Snapc5 snRNA-activating protein complex subunit 5, Mus musculus

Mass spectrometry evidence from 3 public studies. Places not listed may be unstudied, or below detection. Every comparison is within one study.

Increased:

activated vs naive [primary B cells from mouse lymph nodes]: quantified only in Activated control (n=3)
GATA-2 -77 enhancer mutant vs wild type [FACS-sorted blood progenitor cells from mice]: quantified only in -77 mutant (n=3)
CD3/CD28 activation for 24 h vs non-stimulated, empty vector [primary CD4+ T cells from mice transduced with an empty vector]: 1.6× (n=4)
CD3/CD28 activation for 48 h vs non-stimulated, empty vector [primary CD4+ T cells from mice transduced with an empty vector]: 1.8× (n=4)